== Cupriavidus metallidurans Rmet_5623 – Peptidyl-prolyl cis-trans isomerase [Q1LBJ4] ==

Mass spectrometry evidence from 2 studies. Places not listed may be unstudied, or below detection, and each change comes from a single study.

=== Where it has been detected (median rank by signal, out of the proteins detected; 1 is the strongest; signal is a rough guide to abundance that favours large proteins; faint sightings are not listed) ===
• cultured cells: rank 890 of 1900 (2 studies, 620 to 1100)

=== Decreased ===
• copper ions (3 days) vs untreated, in Cupriavidus metallidurans CH34 cells in mineral water: 3.1x (n=3)
• copper ions (4 days) vs untreated, in Cupriavidus metallidurans CH34 cells in mineral water: 4.3x (n=3)